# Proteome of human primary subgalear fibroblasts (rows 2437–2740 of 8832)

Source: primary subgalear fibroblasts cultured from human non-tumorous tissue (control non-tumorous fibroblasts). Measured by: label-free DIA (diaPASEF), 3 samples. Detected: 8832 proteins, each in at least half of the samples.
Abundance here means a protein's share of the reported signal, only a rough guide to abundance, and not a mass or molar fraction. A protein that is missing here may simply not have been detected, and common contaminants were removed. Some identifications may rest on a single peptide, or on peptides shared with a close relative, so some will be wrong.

Rank,Gene,Amount (ppm)
2437,TRAPPC9,62
2438,PLEKHF1,62
2439,BIRC6,62
2440,SORD,62
2441,NDUFAF2,62
2442,AP3S1,62
2443,MTX2,62
2444,HDDC2,62
2445,AMPD2,62
2446,SLC2A3,62
2447,NAGLU,62
2448,POU2F3,62
2449,DECR2,62
2450,NUBP2,62
2451,YES1,62
2452,SAFB,61
2453,PYCARD,61
2454,CHCHD2,61
2455,ARHGAP35,61
2456,MRPS22,61
2457,RAB8B,61
2458,GALNS,61
2459,ABRAXAS2,61
2460,CNPY4,61
2461,SNX8,61
2462,CRYBG3,61
2463,SLFN5,61
2464,PPP1R12C,61
2465,MGMT,61
2466,LUC7L2,61
2467,NEDD8,61
2468,PDS5B,61
2469,SEC62,61
2470,PYCR1,61
2471,NEXN,61
2472,IQCC,61
2473,SHC1,61
2474,FHIP2A,61
2475,UBXN6,61
2476,DOHH,60
2477,GREM2,60
2478,RGPD8/RGPD5,60
2479,CNTNAP1,60
2480,STKLD1,60
2481,MPST,60
2482,PRPF40A,60
2483,SDSL,60
2484,PDE1C,60
2485,DCUN1D1,60
2486,VPS4A,60
2487,VPS37A,60
2488,CLPP,60
2489,CSNK1A1,60
2490,CMTM6,60
2491,SLC38A7,60
2492,RIPOR1,60
2493,STAM2,60
2494,RCC1,60
2495,HIGD1A,60
2496,POLR1C,60
2497,LAMA4,60
2498,VWA5B2,60
2499,ODR4,60
2500,LSM3,60
2501,PTPRG,60
2502,DHX36,60
2503,CCDC71,60
2504,CASP3,60
2505,MTREX,60
2506,SLC7A5,60
2507,PMM1,60
2508,MPI,60
2509,NUCKS1,60
2510,COMMD9,60
2511,NFKB1,59
2512,TRAPPC3,59
2513,LUZP1,59
2514,RBFOX2,59
2515,TBC1D2,59
2516,VPS26C,59
2517,GBP2,59
2518,IFIT3,59
2519,PHLDB1,59
2520,ISOC1,59
2521,NUMB,59
2522,APPL1,59
2523,RPRD1B,59
2524,NUMBL,59
2525,TXLNA,59
2526,PXK,59
2527,SNX13,59
2528,SNW1,59
2529,HDAC1,59
2530,SDF2,59
2531,PDPR,59
2532,PSMD10,59
2533,GGCT,58
2534,DDX41,58
2535,TCEAL3,58
2536,PEX14,58
2537,LCMT1,58
2538,TMEM65,58
2539,DNASE2,58
2540,UBL4A,58
2541,DCTN3,58
2542,HSD11B1,58
2543,RNF170,58
2544,LIMS1,58
2545,TMCO1,58
2546,ARHGAP24,58
2547,NDUFAF3,58
2548,IFT25,58
2549,CHMP1B,58
2550,GAK,58
2551,SENP3,58
2552,CALCOCO2,58
2553,TMED1,58
2554,NUP133,58
2555,CALHM5,58
2556,SERPING1,58
2557,RARS2,58
2558,ERG28,58
2559,EIF4EBP1,58
2560,MACF1,58
2561,GPR176,58
2562,PCDH18,58
2563,PI16,58
2564,NDRG3,58
2565,SGCB,58
2566,PMPCA,58
2567,TIMP2,58
2568,PPIL1,58
2569,EHBP1,58
2570,HPCAL1,58
2571,TMEM214,57
2572,PSIP1,57
2573,ITGA2,57
2574,SRC,57
2575,MT-ND4,57
2576,EIF2D,57
2577,ARRB1,57
2578,EML4,57
2579,HNRNPLL,57
2580,CLPX,57
2581,NUP88,57
2582,NOLC1,57
2583,MON2,57
2584,MRPS23,57
2585,MRPL28,57
2586,WDR44,57
2587,GRB2,57
2588,TIMP1,57
2589,TRIM47,57
2590,GALE,57
2591,RPA3,57
2592,TBC1D2B,57
2593,CIAPIN1,57
2594,OGT,57
2595,TRPV2,57
2596,GPAA1,57
2597,RAD50,57
2598,SMAP2,57
2599,DNAJA3,57
2600,VPS37C,57
2601,RELCH,57
2602,GALNT1,57
2603,AP1S1,57
2604,HECTD1,57
2605,RAB11B,57
2606,PHLDA3,57
2607,GCLC,57
2608,PITHD1,57
2609,CCDC93,57
2610,HGSNAT,57
2611,PTRHD1,57
2612,POFUT2,56
2613,MRPS7,56
2614,NTMT1,56
2615,TMEM115,56
2616,MOSPD2,56
2617,PIGT,56
2618,NHP2,56
2619,MTX1,56
2620,PIR,56
2621,PPP6C,56
2622,CUL5,56
2623,GK,56
2624,CSPG4,56
2625,MRPS34,56
2626,VAMP5,56
2627,SELENOM,56
2628,SPATS2L,56
2629,OS9,56
2630,RPL7L1,56
2631,PIP5K1A,56
2632,ZZEF1,56
2633,GTPBP1,56
2634,CCDC50,56
2635,RIN1,56
2636,TEX10,56
2637,EML1,56
2638,ASCC3,56
2639,ANO6,56
2640,PFDN4,56
2641,PCDHGB2,55
2642,PIK3C3,55
2643,PTPRM,55
2644,BPNT2,55
2645,DIRAS1,55
2646,EMC4,55
2647,TRNT1,55
2648,STAU1,55
2649,PREB,55
2650,PACSIN2,55
2651,RBBP7,55
2652,TK2,55
2653,SEC24B,55
2654,MRPL22,55
2655,STRN3,55
2656,TRIP12,55
2657,SURF1,55
2658,DHRS7B,55
2659,IFT27,55
2660,EARS2,55
2661,PARP9,55
2662,SORBS3,55
2663,MRPL11,55
2664,YIPF2,55
2665,TRIO,55
2666,HAGH,55
2667,STARD3NL,55
2668,CPQ,55
2669,OSTM1,55
2670,EDC3,55
2671,ADO,55
2672,FAF1,55
2673,SRSF5,55
2674,PPP1R9A,55
2675,EFL1,55
2676,DCAF7,55
2677,NPEPL1,54
2678,USP24,54
2679,MRPL49,54
2680,FHL3,54
2681,ZNF207,54
2682,ITGA1,54
2683,DDX39A,54
2684,RBBP9,54
2685,C12orf57,54
2686,HDAC2,54
2687,LPCAT2,54
2688,SON,54
2689,ACAP2,54
2690,LARP4B,54
2691,PLA2G4A,54
2692,NDUFA7,54
2693,SCRIB,54
2694,HEATR1,54
2695,NOL9,54
2696,MAGT1,54
2697,SLC39A1,54
2698,ADH1C,54
2699,XRN2,54
2700,DPP9,54
2701,SEL1L,54
2702,BICC1,54
2703,POLDIP2,54
2704,HIF1AN,53
2705,ARSB,53
2706,LPCAT3,53
2707,ARFGAP1,53
2708,PURG,53
2709,MMS19,53
2710,WASF2,53
2711,ALG2,53
2712,RETREG2,53
2713,CDH13,53
2714,DDX46,53
2715,CHMP2B,53
2716,FBLN1,53
2717,CTPS2,53
2718,SUMF1,53
2719,DDX21,53
2720,NUP54,53
2721,SNX4,53
2722,ADPGK,53
2723,MRPS17,53
2724,VPS26B,53
2725,MRPL37,53
2726,TOR3A,53
2727,ACACB,53
2728,BACC1,53
2729,SACS,53
2730,HSPB8,53
2731,SCAF8,53
2732,TP53BP1,53
2733,DCPS,53
2734,RABGGTB,53
2735,ZFR,53
2736,YTHDF3,53
2737,CLCN7,53
2738,EVA1B,53
2739,UBTF,53
2740,NUDCD3,53